**Homo sapiens SH3TC1, SH3 domain and tetratricopeptide repeat-containing protein 1**

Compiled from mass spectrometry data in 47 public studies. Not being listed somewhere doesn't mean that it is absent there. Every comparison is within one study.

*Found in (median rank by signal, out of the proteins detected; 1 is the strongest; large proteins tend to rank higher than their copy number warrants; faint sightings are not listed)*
* Huh7 cells (Homo sapiens with SARS coronavirus) [rank 1900 of 6500 (1 study)]
* liver sinusoidal endothelial cells [rank 2200 of 6800 (1 study)]
* iPSC-derived microglia [rank 2400 of 6700 (2 studies, 2300 to 2500)]
* kidney tubules [rank 2100 of 5000 (1 study)]
* Huh7 cells (Homo sapiens with MERS coronavirus) [rank 2800 of 6900 (1 study)]
* N/TERT-1 keratinocytes [rank 2900 of 6900 (1 study)]
* NB1 cells [rank 3600 of 8300 (2 studies, 2000 to 5300)]
* TT cells [rank 3900 of 8100 (1 study)]
* iPSC-derived macrophages [rank 3800 of 7200 (2 studies, 3500 to 4100)]
* Huh7 cells [rank 4200 of 8700 (4 studies, 2700 to 6100)]
* Huh7 cells (Homo sapiens with Severe acute respiratory syndrome coronavirus 2) [rank 4000 of 7600 (1 study)]
* kidney [rank 3900 of 6400 (1 study)]
* Jurkat cells [rank 4500 of 8100 (2 studies, 4400 to 4600)]
* microglia [rank 4400 of 7200 (1 study)]
* kidney cortex [rank 4200 of 6200 (1 study)]
* induced hepatocytes [rank 4100 of 5900 (1 study)]
* SW480 cells [rank 4800 of 7900 (1 study)]
* cardiac endothelial cells [rank 5000 of 8400 (1 study)]
* blood outgrowth endothelial cells [rank 5000 of 8300 (1 study)]
* lung endothelial cells [rank 5100 of 8500 (1 study)]
* endothelial colony forming cells [rank 5100 of 8300 (1 study)]
* exocrine pancreas [rank 4700 of 6700 (1 study)]
* SW620 cells [rank 5100 of 7900 (1 study)]
* T-ALL cells [rank 5000 of 7500 (1 study)]
* PSN1 cells [rank 5500 of 8900 (1 study)]
* liver endothelial cells [rank 5500 of 8400 (1 study)]
* A549 cells [rank 5200 of 7500 (1 study)]
* kidney endothelial cells [rank 5700 of 8500 (1 study)]
* HCT116 cells [rank 5900 of 9000 (1 study)]
* A375 cells [rank 6000 of 9000 (1 study)]
* LNCaP cells [rank 6000 of 8800 (1 study)]
* lentoid bodies [rank 6000 of 8700 (1 study)]
* LS180 cells [rank 7400 of 11000 (1 study)]

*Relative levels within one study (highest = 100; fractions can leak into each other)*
* Kupffer cells 100, liver sinusoidal endothelial cells 97, hepatocytes 14
* KARPAS-45 cells 100, HPB-ALL cells 90, KOPN-8 cells 77, 380 cells 75, down to MOLT-16 cells 11
* TT cells 100, KYSE-270 cells 13

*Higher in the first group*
* human stem cell-derived lung alveolar type II epithelial cells; nsp15 K290A EndoU mutant vs wild-type SARS-CoV-2 (72 h): quantified only in K290A 72h (n=3)
* angular gyrus of human brain, sarkosyl-insoluble fraction; Alzheimer's disease vs age-matched controls: 1.9-fold (n=44)
* primary normal human bronchial epithelial cells (NHBE) grown in culture; DZNep vs vehicle, SARS-CoV-2 infected: 2.1-fold (n=6)
* hepatic progenitor cells (day 9 of differentiation) derived from human embryonic stem cells; HNF4A SUMO consensus motif mutant (K365R, D367A) vs wild type, at day 9: quantified only in Day 9 SUMO mutant (n=4)
* induced hepatocytes differentiated from human iPSCs in culture vs human induced pluripotent stem cells; induced hepatocytes vs iPSCs, both control: quantified only in iHep control (n=5)
* human Ff-I01 iPSCs differentiated into hepatocyte-like cells in 2D culture; day 11 of differentiation vs day 0 iPSCs: 3.5-fold (n=3)
* human Ff-I01 iPSCs differentiated into hepatocyte-like cells in 2D culture; day 13 of differentiation vs day 0 iPSCs: 12-fold (n=3)
* human Ff-I01 iPSCs differentiated into hepatocyte-like cells in 2D culture; day 17 of differentiation vs day 0 iPSCs: 41-fold (n=2)
* human Ff-I01 iPSCs differentiated into hepatocyte-like cells in 2D culture; day 21 of differentiation vs day 0 iPSCs: 19-fold (n=3)
* human NCI-H1944 lung adenocarcinoma cells; IFN-γ (48 h) vs no IFN-γ, both with negative control siRNA: 1.4-fold (n=3)
* human NCI-H1944 lung adenocarcinoma cells; IFN-γ (48 h) vs no IFN-γ, both with PTP4A1 siRNA: 1.4-fold (n=3)
* human OCI-Ly8 diffuse large B cell lymphoma cells; DOT1L inhibitor vs DMSO: 1.6-fold (n=4)
* human OCI-Ly8 diffuse large B cell lymphoma cells; EZH2 inhibitor vs DMSO: 1.8-fold (n=4)
* human OCI-Ly8 diffuse large B cell lymphoma cells; DOT1L inhibitor plus EZH2 inhibitor vs DMSO: 7.3-fold (n=4)
* human naive pluripotent stem cells differentiated in 2D culture toward trophectoderm; 2% DMSO vs N2B27 medium without DMSO: 3.2-fold
* human umbilical vein endothelial cells (HUVEC) cultured under flow or static conditions; oscillatory shear stress vs static: 1.8-fold (n=4)
* human VCaP prostate cancer cells after 2 days in hormone-deprived medium; 1 nM R1881 for 28 h vs DMSO: 2-fold (n=3)

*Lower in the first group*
* extracellular vesicles isolated from human amniotic fluid; term vs second trimester gestation: 2.4-fold (n=6)
* primary B cells isolated from human peripheral blood and cultured; EBV infection (2 days) vs uninfected: 1.9-fold (n=3)
* primary B cells isolated from human peripheral blood and cultured; EBV infection (4 days) vs uninfected: 1.8-fold (n=3)
* primary B cells isolated from human peripheral blood and cultured; EBV infection (7 days) vs uninfected: 1.6-fold (n=3)
* primary B cells isolated from human peripheral blood and cultured; EBV infection (14 days) vs uninfected: 1.6-fold (n=3)
* primary normal human bronchial epithelial cells (NHBE) grown in culture; SARS-CoV-2 infection vs mock, both vehicle-treated: 2.7-fold (n=6)
* human Hep3B hepatoma cells with endogenous PNPLA3 (HiBiT-tagged); PNPLA3-I148M vs wild-type PNPLA3, both treated with oleic acid for 16 h: 1.6-fold (n=8)
* early-stage non-small cell lung cancer tumours; large cell neuroendocrine carcinoma vs adenocarcinoma: 1.4-fold (n=10)
* PMA-differentiated human THP-1 macrophages; MVA infection (12 h) vs mock-infected (12 h): 1.4-fold (n=2)
* PMA-differentiated human THP-1 macrophages; MVA infection with cytosine arabinoside (12 h) vs mock-infected (12 h): 1.3-fold (n=2)

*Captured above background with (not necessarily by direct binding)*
* GFP-Trap pull-downs from lentivirally transduced human HUVECs; mEGFP-SEC22B pull-down vs mEGFP alone pull-down: quantified only in SEC22B-GFP (n=3)

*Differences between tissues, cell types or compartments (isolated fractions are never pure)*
* Homo sapiens; liver sinusoidal endothelial cells vs hepatocytes: 6.9-fold higher (n=3)